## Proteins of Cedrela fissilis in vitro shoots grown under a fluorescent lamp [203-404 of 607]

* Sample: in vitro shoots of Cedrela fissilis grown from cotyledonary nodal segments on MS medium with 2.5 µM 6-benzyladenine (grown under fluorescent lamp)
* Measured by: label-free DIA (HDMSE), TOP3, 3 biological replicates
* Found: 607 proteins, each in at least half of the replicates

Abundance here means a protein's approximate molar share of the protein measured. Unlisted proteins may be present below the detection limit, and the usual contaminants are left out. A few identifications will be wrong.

rank	id	name	share (%)
203	Ce_fissilis.009086.1	Proteasome subunit beta type-6	0.14
204	Ce_fissilis.007032.1	Glutathione s-transferase dhar2-like	0.14
205	Ce_fissilis.013279.1	Probable aquaporin pip1-2	0.14
206	Ce_fissilis.018100.1	Basic 7s globulin	0.14
207	Ce_fissilis.019047.1	Plat domain-containing protein 3-like	0.14
208	Ce_fissilis.017963.1	Selenium-binding protein 2	0.14
209	Ce_fissilis.015457.1	Alpha/beta-hydrolase superfamily protein	0.14
210	Ce_fissilis.016779.1	Rhodanese-like domain-containing protein 4, chloroplastic	0.14
211	Ce_fissilis.013848.1	Probable protein disulfide-isomerase a6	0.13
212	Ce_fissilis.005032.1	Dna damage-repair/toleration protein drt102	0.13
213	Ce_fissilis.009906.2	Utp--glucose-1-phosphate uridylyltransferase	0.13
214	Ce_fissilis.008713.1	Leucine aminopeptidase 2, chloroplastic	0.13
215	Ce_fissilis.015758.1	Guanosine nucleotide diphosphate dissociation inhibitor 2	0.13
216	Ce_fissilis.009132.1	Isoflavone reductase homolog pcber	0.13
217	Ce_fissilis.015657.1	2,3-bisphosphoglycerate-independent phosphoglycerate mutase	0.13
218	Ce_fissilis.012369.1	Glutamate--glyoxylate aminotransferase 2	0.13
219	Ce_fissilis.016815.1	Stress-response a/b barrel domain-containing protein up3-like	0.13
220	Ce_fissilis.008775.1	Atp synthase gamma chain, chloroplastic	0.13
221	Ce_fissilis.013227.1	Polyadenylate-binding protein 2	0.13
222	Ce_fissilis.014541.1	Adenosine kinase 2	0.13
223	Ce_fissilis.002939.2	Peptide methionine sulfoxide reductase b5-like	0.13
224	Ce_fissilis.016614.1	60s acidic ribosomal protein p1-1	0.13
225	Ce_fissilis.014031.1	Beta-tubulin	0.13
226	Ce_fissilis.002370.1	Atp-dependent zinc metalloprotease ftsh 2, chloroplastic	0.13
227	Ce_fissilis.002712.1	Probable fructokinase-4	0.13
228	Ce_fissilis.007862.1	Fasciclin-like arabinogalactan protein 6	0.13
229	Ce_fissilis.016917.1	Non-specific lipid-transfer protein	0.13
230	Ce_fissilis.010338.1	Aspartyl protease aed3	0.13
231	Ce_fissilis.004112.2	Guanine nucleotide-binding protein subunit beta-like protein	0.13
232	Ce_fissilis.009843.1	Glutamate dehydrogenase 2	0.13
233	Ce_fissilis.017826.1	Groes-like zinc-binding alcohol dehydrogenase family protein	0.13
234	Ce_fissilis.013307.1	Glutamine synthetase nodule isozyme-like	0.13
235	Ce_fissilis.011006.1	40s ribosomal protein s12	0.12
236	Ce_fissilis.009721.1	Putative phosphatidylglycerol/phosphatidylinositol transfer protein ddb_g0282179	0.12
237	Ce_fissilis.006480.1	Heat shock cognate protein 80	0.12
238	Ce_fissilis.008398.2	Tubulin alpha-3 chain	0.12
239	Ce_fissilis.016218.1	Chloroplast stem-loop binding protein of 41 kda a, chloroplastic	0.12
240	Ce_fissilis.012992.1	Proteasome subunit alpha type-2-a	0.12
241	Ce_fissilis.012147.1	Nuclear transport factor 2b	0.12
242	Ce_fissilis.018743.1	Peptidyl-prolyl cis-trans isomerase fkbp12	0.12
243	Ce_fissilis.010244.1	Lactoylglutathione lyase isoform x1	0.12
244	Ce_fissilis.015188.1	Non-specific lipid transfer protein gpi-anchored 1	0.12
245	Ce_fissilis.005538.1	Bahd acyltransferase at5g47980	0.12
246	Ce_fissilis.003446.1	Mitochondrial outer membrane protein porin of 36 kda	0.12
247	Ce_fissilis.016765.1	Xanthohumol 4-o-methyltransferase-like	0.12
248	Ce_fissilis.004789.1	S-adenosylmethionine synthase 1	0.12
249	Ce_fissilis.013697.2	Photosynthetic ndh subunit of lumenal location 5, chloroplastic	0.12
250	Ce_fissilis.011945.1	Succinate--coa ligase [adp-forming] subunit beta, mitochondrial	0.12
251	Ce_fissilis.007940.1	Chalcone synthase 1	0.12
252	Ce_fissilis.006083.1	Alpha tubulin	0.12
253	Ce_fissilis.013403.1	Calcium sensing receptor, chloroplastic	0.12
254	Ce_fissilis.008801.1	Peroxidase 4	0.12
255	Ce_fissilis.018333.1	2-alkenal reductase (nadp(+)-dependent)	0.12
256	Ce_fissilis.012383.1	Mitochondrial-processing peptidase subunit alpha	0.12
257	Ce_fissilis.000745.1	Alpha-galactosidase 1	0.12
258	Ce_fissilis.015839.1	Subtilisin-like protease sbt1.4	0.12
259	Ce_fissilis.005482.1	Atp synthase subunit delta', mitochondrial-like	0.12
260	Ce_fissilis.017834.2	Bifunctional epoxide hydrolase 2	0.11
261	Ce_fissilis.012274.1	Aquaporin pip2-7	0.11
262	Ce_fissilis.011391.1	Clathrin heavy chain 1	0.11
263	Ce_fissilis.014343.1	Proteasome subunit alpha type-5	0.11
264	Ce_fissilis.015796.1	Fasciclin-like arabinogalactan protein 10	0.11
265	Ce_fissilis.017918.1	Early nodulin-like protein 3	0.11
266	Ce_fissilis.000055.1	Eukaryotic initiation factor 4a-14	0.11
267	Ce_fissilis.014104.1	Photosystem ii 10 kda polypeptide, chloroplastic	0.11
268	Ce_fissilis.002621.1	Glutathione s-transferase f9	0.11
269	Ce_fissilis.010687.1	Ferredoxin-dependent glutamate synthase 1, chloroplastic/mitochondrial	0.11
270	Ce_fissilis.000342.1	Mlp-like protein 31	0.11
271	Ce_fissilis.015174.1	Elongation factor 1-gamma	0.11
272	Ce_fissilis.017826.2	Quinone oxidoreductase-like	0.11
273	Ce_fissilis.009079.1	3-ketoacyl-coa thiolase 2, peroxisomal	0.11
274	Ce_fissilis.010325.2	Berberine bridge enzyme-like 24	0.11
275	Ce_fissilis.001377.2	Nadp-dependent glyceraldehyde-3-phosphate dehydrogenase	0.11
276	Ce_fissilis.007330.1	Serine hydroxymethyltransferase 1, mitochondrial	0.11
277	Ce_fissilis.017839.2	2-keto-3-deoxy-l-rhamnonate aldolase	0.11
278	Ce_fissilis.010992.1	Probable aldo-keto reductase 2	0.11
279	Ce_fissilis.012486.1	Proteasome subunit beta type-1	0.11
280	Ce_fissilis.010661.1	Atp-dependent zinc metalloprotease ftsh, chloroplastic	0.11
281	Ce_fissilis.010261.1	Puromycin-sensitive aminopeptidase	0.11
282	Ce_fissilis.014532.1	Pyrophosphate--fructose 6-phosphate 1-phosphotransferase subunit alpha	0.11
283	Ce_fissilis.003688.1	6-phosphogluconate dehydrogenase, decarboxylating 3	0.11
284	Ce_fissilis.003780.1	Temperature-induced lipocalin-1	0.11
285	Ce_fissilis.003655.1	Sucrose synthase	0.11
286	Ce_fissilis.009844.1	Glutamate dehydrogenase 1	0.11
287	Ce_fissilis.002414.1	Alcohol dehydrogenase 2	0.11
288	Ce_fissilis.012853.1	5-methyltetrahydropteroyltriglutamate--homocysteine methyltransferase	0.1
289	Ce_fissilis.015261.1	Heat shock 70 kda protein	0.1
290	Ce_fissilis.016278.1	Prohibitin-2, mitochondrial	0.1
291	Ce_fissilis.015956.1	Chalcone--flavonone isomerase	0.1
292	Ce_fissilis.005619.1	Beta-glucosidase bogh3b	0.1
293	Ce_fissilis.009196.1	Oxygen-dependent coproporphyrinogen-iii oxidase, chloroplastic	0.1
294	Ce_fissilis.010182.1	Phospholipase d alpha 1	0.1
295	Ce_fissilis.016681.1	Carotenoid 9,10(9',10')-cleavage dioxygenase 1	0.1
296	Ce_fissilis.006452.1	Thioredoxin-like protein cdsp32, chloroplastic	0.1
297	Ce_fissilis.013077.2	Aspartic proteinase a1-like	0.1
298	Ce_fissilis.002760.1	Eukaryotic initiation factor 4a-15	0.1
299	Ce_fissilis.001261.1	Elongation factor tu, mitochondrial	0.1
300	Ce_fissilis.005087.1	Glutaredoxin	0.1
301	Ce_fissilis.002278.1	Soluble inorganic pyrophosphatase 6, chloroplastic	0.1
302	Ce_fissilis.000430.1	Universal stress protein phos32	0.1
303	Ce_fissilis.006692.1	Isocitrate dehydrogenase [nadp]	0.1
304	Ce_fissilis.018095.1	Isocitrate dehydrogenase [nadp]	0.1
305	Ce_fissilis.010970.1	Elongation factor 1-delta	0.099
306	Ce_fissilis.005602.1	Carbonic anhydrase 2 isoform x1	0.099
307	Ce_fissilis.019092.1	Probable mitochondrial-processing peptidase subunit beta, mitochondrial	0.099
308	Ce_fissilis.001892.1	Glycerate dehydrogenase hpr, peroxisomal	0.098
309	Ce_fissilis.007799.1	60s ribosomal protein l12	0.098
310	Ce_fissilis.015700.1	Dna damage-repair/toleration protein drt100	0.098
311	Ce_fissilis.013094.1	Probable steroid-binding protein 3	0.097
312	Ce_fissilis.012930.1	Malate dehydrogenase, chloroplastic	0.096
313	Ce_fissilis.009610.1	Alpha-mannosidase at3g26720-like	0.096
314	Ce_fissilis.002714.1	Ubiquitin-activating enzyme e1 1-like isoform x2	0.095
315	Ce_fissilis.001268.1	Putative 4-hydroxy-4-methyl-2-oxoglutarate aldolase 2	0.095
316	Ce_fissilis.016304.1	Probable lactoylglutathione lyase, chloroplastic	0.094
317	Ce_fissilis.002002.1	Uncharacterized protein at1g32220, chloroplastic	0.094
318	Ce_fissilis.018219.2	2-alkenal reductase (nadp(+)-dependent)	0.094
319	Ce_fissilis.002720.1	40s ribosomal protein sa	0.094
320	Ce_fissilis.008811.1	Esterase	0.093
321	Ce_fissilis.015257.1	Gdsl esterase/lipase at5g33370	0.093
322	Ce_fissilis.018999.1	Photosystem i reaction center subunit vi-2, chloroplastic	0.093
323	Ce_fissilis.003231.1	Ubiquitin-conjugating enzyme e2 variant 1d	0.093
324	Ce_fissilis.006379.1	Osmotin-like protein osml13	0.092
325	Ce_fissilis.017454.1	Protein disulfide isomerase-like 1-4	0.092
326	Ce_fissilis.016317.1	Glyoxylate/succinic semialdehyde reductase 1-like	0.092
327	Ce_fissilis.017489.1	RNA-binding protein CP33, chloroplastic	0.092
328	Ce_fissilis.018863.1	Thiol protease aleurain-like	0.091
329	Ce_fissilis.014837.1	Protochlorophyllide reductase, chloroplastic	0.091
330	Ce_fissilis.002539.1	Malate dehydrogenase [nadp], chloroplastic	0.09
331	Ce_fissilis.014689.1	Monodehydroascorbate reductase, chloroplastic/mitochondrial	0.09
332	Ce_fissilis.011248.1	Probable ribose-5-phosphate isomerase 3, chloroplastic	0.089
333	Ce_fissilis.002924.1	Beta-galactosidase 8	0.089
334	Ce_fissilis.003841.1	Probable mediator of rna polymerase ii transcription subunit 37c	0.089
335	Ce_fissilis.013598.1	D-3-phosphoglycerate dehydrogenase 1, chloroplastic	0.089
336	Ce_fissilis.010199.1	Basic secretory protease	0.088
337	Ce_fissilis.005711.1	Protease do-like 1, chloroplastic	0.088
338	Ce_fissilis.016289.1	Proteasome subunit alpha type-3	0.088
339	Ce_fissilis.011400.1	Protein met1, chloroplastic	0.088
340	Ce_fissilis.014222.1	Stromal 70 kda heat shock-related protein, chloroplastic	0.088
341	Ce_fissilis.013029.1	Chitinase 4	0.088
342	Ce_fissilis.016026.1		0.087
343	Ce_fissilis.012358.1	26s proteasome non-atpase regulatory subunit 4 homolog isoform x1	0.087
344	Ce_fissilis.002226.1	Peroxidase 3	0.086
345	Ce_fissilis.001101.1	Phosphoglycolate phosphatase 1b, chloroplastic	0.086
346	Ce_fissilis.012161.1	Nadp-dependent malic enzyme	0.085
347	Ce_fissilis.007803.1	Sorbitol dehydrogenase	0.085
348	Ce_fissilis.015745.1	Protein of unknown function, duf642	0.084
349	Ce_fissilis.015866.1	Secoisolariciresinol dehydrogenase	0.083
350	Ce_fissilis.018172.1	Proteasome subunit alpha type-6	0.083
351	Ce_fissilis.005744.1	3-hydroxyacyl-[acyl-carrier-protein] dehydratase fabz	0.083
352	Ce_fissilis.013799.1	Major allergen pru ar 1	0.083
353	Ce_fissilis.004816.1	Nucleoside diphosphate kinase iv, chloroplastic/mitochondrial	0.083
354	Ce_fissilis.018886.1	Nad-dependent malic enzyme 62 kda isoform, mitochondrial	0.083
355	Ce_fissilis.011270.1	Protein grpe-like	0.082
356	Ce_fissilis.009651.3	Cysteine synthase, chloroplastic/chromoplastic-like	0.082
357	Ce_fissilis.007214.1	Beta-galactosidase 9	0.082
358	Ce_fissilis.014568.1	60s acidic ribosomal protein p2b	0.082
359	Ce_fissilis.000080.2	6-phosphogluconate dehydrogenase, decarboxylating 2	0.082
360	Ce_fissilis.015354.1	1-aminocyclopropane-1-carboxylate oxidase	0.082
361	Ce_fissilis.000440.1	Thioredoxin m-type, chloroplastic	0.081
362	Ce_fissilis.006015.1	Germin-like protein subfamily 1 member 14	0.081
363	Ce_fissilis.014672.1	Atp-citrate synthase beta chain protein 1	0.081
364	Ce_fissilis.003520.1	Thiamine thiazole synthase, chloroplastic	0.081
365	Ce_fissilis.013329.1	Aconitate hydratase 1	0.08
366	Ce_fissilis.008648.1	Chloroplast stem-loop binding protein of 41 kda b, chloroplastic	0.08
367	Ce_fissilis.017207.1	Early nodulin-like protein 1	0.08
368	Ce_fissilis.005188.1	Dead-box atp-dependent rna helicase 56	0.08
369	Ce_fissilis.008153.1	Perakine reductase	0.08
370	Ce_fissilis.010160.2	Uncharacterized protein osi_027940	0.08
371	Ce_fissilis.018321.1	50s ribosomal protein l12-1, chloroplastic	0.08
372	Ce_fissilis.010376.1	Serine hydroxymethyltransferase 4	0.08
373	Ce_fissilis.014316.2	Uncharacterized protein	0.079
374	Ce_fissilis.009048.1	Atp-dependent zinc metalloprotease ftsh 2, chloroplastic	0.079
375	Ce_fissilis.014602.1	Isocitrate dehydrogenase [nad] catalytic subunit 5, mitochondrial	0.079
376	Ce_fissilis.014664.1	Non-specific lipid-transfer protein	0.079
377	Ce_fissilis.016024.1	Class v chitinase	0.079
378	Ce_fissilis.011703.1	Serine--glyoxylate aminotransferase	0.078
379	Ce_fissilis.014984.2	S-formylglutathione hydrolase	0.078
380	Ce_fissilis.011362.1	Udp-glucose 6-dehydrogenase 1	0.078
381	Ce_fissilis.012572.1	Cell division cycle protein 48 homolog	0.078
382	Ce_fissilis.013191.1	Photosystem i reaction center subunit n, chloroplastic	0.078
383	Ce_fissilis.007805.1	Nucleoside diphosphate kinase 2, chloroplastic	0.077
384	Ce_fissilis.006732.1	Glutathione S-transferase DHAR3, chloroplastic	0.077
385	Ce_fissilis.012678.1	Pyruvate kinase, cytosolic isozyme	0.077
386	Ce_fissilis.015428.1	Photosystem i reaction center subunit xi, chloroplastic	0.076
387	Ce_fissilis.005771.1	Thiamine thiazole synthase 2, chloroplastic	0.076
388	Ce_fissilis.011818.1	Thaumatin-like protein 1	0.076
389	Ce_fissilis.010163.1	L-ascorbate peroxidase t, chloroplastic	0.076
390	Ce_fissilis.015561.1	Proteasome subunit beta type-2-a	0.076
391	Ce_fissilis.002282.2	Caffeic acid 3-o-methyltransferase	0.076
392	Ce_fissilis.017791.1	Uncharacterized isomerase bh0283	0.076
393	Ce_fissilis.017753.1	Isoflavone reductase homolog tp7	0.076
394	Ce_fissilis.001601.1	Mitochondrial dicarboxylate/tricarboxylate transporter dtc	0.075
395	Ce_fissilis.015435.1	Fructose-1,6-bisphosphatase, chloroplastic	0.075
396	Ce_fissilis.019066.2	Gamma aminobutyrate transaminase 1, mitochondrial	0.075
397	Ce_fissilis.001213.1	Gdsl esterase/lipase 2	0.075
398	Ce_fissilis.011997.1	Psbp-like protein 1, chloroplastic	0.075
399	Ce_fissilis.002025.1	2-methylene-furan-3-one reductase	0.074
400	Ce_fissilis.007698.1	Methylmalonate-semialdehyde dehydrogenase [acylating], mitochondrial	0.074
401	Ce_fissilis.000045.1	Pectin acetylesterase 8	0.074
402	Ce_fissilis.007071.2	Probable aquaporin pip2-5	0.074
403	Ce_fissilis.011909.2	Glutamate-1-semialdehyde 2,1-aminomutase, chloroplastic	0.074
404	Ce_fissilis.014757.2	Isocitrate dehydrogenase [nad] regulatory subunit 1, mitochondrial	0.073